== Butyrophilin subfamily 3 member A1 (BTN3A1) in Homo sapiens [O00481] ==

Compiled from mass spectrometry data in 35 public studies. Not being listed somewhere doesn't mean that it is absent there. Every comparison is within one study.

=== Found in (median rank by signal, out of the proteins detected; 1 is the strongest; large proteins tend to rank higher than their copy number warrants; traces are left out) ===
- subcutaneous adipose tissue: no. 950 of 3900 (1 study)
- bile duct: no. 2300 of 4600 (1 study)
- blood platelets: no. 2100 of 4100 (1 study)
- DKFZ-BT66 cells: no. 2700 of 5700 (1 study)
- proximal tubular epithelial cells: no. 2900 of 6400 (1 study)
- DKFZ-BT40 cells: no. 3300 of 5600 (1 study)
- urinary bladder: no. 3000 of 4600 (1 study)
- peripheral blood mononuclear cells: no. 3800 of 6300 (1 study)
- SEM cells: no. 5200 of 8100 (1 study)
- synovial membrane: no. 4900 of 7000 (1 study)
- MDA-MB-231 cells: no. 5400 of 8200 (2 studies, 4800 to 6100)
- MM.1S cells: no. 5700 of 8300 (1 study)
- MDA-MB-468 cells: no. 5900 of 8800 (2 studies, 4700 to 7100)

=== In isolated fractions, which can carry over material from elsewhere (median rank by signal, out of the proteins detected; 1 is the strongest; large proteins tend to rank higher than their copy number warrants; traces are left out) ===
- CD138+ myeloma plasma cells, cell surface: no. 71 of 510 (1 study)
- myeloma cell lines, cell surface: no. 110 of 850 (1 study)
- RPMI 8226 cells, cell surface: no. 240 of 2900 (2 studies, 210 to 280)
- myeloma plasma cells, cell surface: no. 230 of 2000 (1 study)
- B-ALL cell lines, cell surface: no. 220 of 750 (1 study)
- SUP-B15 cells, cell surface: no. 410 of 2300 (1 study)
- plasma cells, cell surface: no. 500 of 3500 (1 study)
- TOM-1 cells, cell surface: no. 460 of 2300 (1 study)
- AMO-1 cells, cell surface: no. 610 of 2600 (3 studies, 490 to 680)
- SEM cells, cell surface: no. 590 of 2400 (1 study)
- REH cells, cell surface: no. 650 of 2300 (1 study)

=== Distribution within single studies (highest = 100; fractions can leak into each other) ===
- SUP-B15 cells cell surface 100, TOM-1 cells cell surface 86, SEM cells cell surface 62, REH cells cell surface 49, down to RS4;11 cells cell surface 7
- TALL-104 cells 100, COG-LL-355h cells 77, SUP-B15 cells 74, ALL-PO cells 68, down to NALM-6 cells 26

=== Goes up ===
- gefitinib (48 h) vs untreated, both with control siRNA [human A431 epidermoid carcinoma cells]: 1.4-fold (n=3)
- ancestral SARS-CoV-2 (7 days) vs UV-inactivated ancestral virus [human Calu-3 lung adenocarcinoma cells]: 1.6-fold (n=3)
- ancestral SARS-CoV-2 (7 days) vs not infected [human Calu-3 lung adenocarcinoma cells]: 1.6-fold (n=3)
- alpha variant SARS-CoV-2 (7 days) vs not infected [human Calu-3 lung adenocarcinoma cells]: 1.6-fold (n=3)
- interferon gamma (600 ng/ml, 48 h) vs DMSO vehicle control [colorectal cancer patient-derived organoid cells expanded in culture]: 6.1-fold (n=3)
- FBL knockdown vs scrambled control, 48 h [cultured human cells]: 1.4-fold (n=3)
- FBL knockdown vs scrambled control, 96 h [cultured human cells]: 1.4-fold (n=3)
- STM METTL3 inhibitor vs DMSO [cultured human cells]: 1.3-fold (n=4)
- MG132 (from 2 h after infection) vs no MG132, in vaccinia virus infection at 12 h [human HFFF-TERT fibroblasts]: 1.6-fold (n=3)
- TNFα and IL-1β stimulation (7 days) vs unstimulated [small extracellular vesicles from the supernatant of human iPSC-derived astrocytes]: quantified only in TNFα+IL-1β D7 (n=5)
- TNFα and IL-1β stimulation (14 days) vs unstimulated [small extracellular vesicles from the supernatant of human iPSC-derived astrocytes]: 5.6-fold (n=5)
- day 60 vs day 5 of maturation, cTnC D65A mutant [human iPSC-derived cardiomyocytes]: quantified only in D65A day 60 flat (n=3)
- CD44 siRNA knockdown vs control [human MDA-MB-231 breast cancer cells]: 1.4-fold (n=3)
- IFN-γ (48 h) vs no IFN-γ, both with negative control siRNA [human NCI-H1944 lung adenocarcinoma cells]: 1.5-fold (n=3)
- IFN-γ (24 h) vs no IFN-γ, both with PTP4A1 siRNA [human NCI-H1944 lung adenocarcinoma cells]: 1.5-fold (n=3)
- IFN-γ (48 h) vs no IFN-γ, both with PTP4A1 siRNA [human NCI-H1944 lung adenocarcinoma cells]: 2.3-fold (n=3)
- 10 µM TBBPA vs DMSO (8 days) [in vitro differentiated human SGBS adipocytes]: 1.8-fold (n=4)
- differentiation for 10 days vs undifferentiated, wild type [human SH-SY5Y neuroblastoma cells]: quantified only in WT differentiated 10 (n=3)

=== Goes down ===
- SARS-CoV-2 infection vs mock [primary human brain astrocytes cultured from healthy cortical tissue]: 1.4-fold (n=3)
- triple-negative breast tumor vs matched adjacent non-tumor tissue [surgically resected breast tissue from patients with triple-negative breast cancer]: 1.8-fold (n=9)
- iPSC 201B7 vs parental dermal fibroblasts [human induced pluripotent stem cells 201B7 vs human dermal fibroblasts HDF1388 in culture]: quantified only in Fibroblasts (n=3)
- rosiglitazone vs DMSO (8 days) [in vitro differentiated human SGBS adipocytes]: 1.5-fold (n=3)

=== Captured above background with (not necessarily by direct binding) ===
- anti-PD-L1 proximity biotinylation pull-down vs IgG1 isotype control [streptavidin pull-downs of surface proximity-biotinylated proteins from human BLM melanoma cells]: 5.3-fold (n=3)

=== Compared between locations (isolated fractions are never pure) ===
- membrane/organelle fraction vs cytosol, resting cells [Homo sapiens CD4+ T cells]: 2.3-fold higher (n=3)